**Chlorocebus sabaeus BCAP29 B cell receptor associated protein 29**

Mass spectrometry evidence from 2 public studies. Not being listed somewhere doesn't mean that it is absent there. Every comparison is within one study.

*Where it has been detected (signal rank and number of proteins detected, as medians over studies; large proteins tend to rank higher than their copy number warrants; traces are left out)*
• Vero E6 cells  no. 2600 of 6100 (1 study)
• Vero E6 cells (Chlorocebus sabaeus with Severe acute respiratory syndrome coronavirus 2)  no. 2800 of 6100 (1 study)
• COS-7 cells  no. 3800 of 7900 (1 study)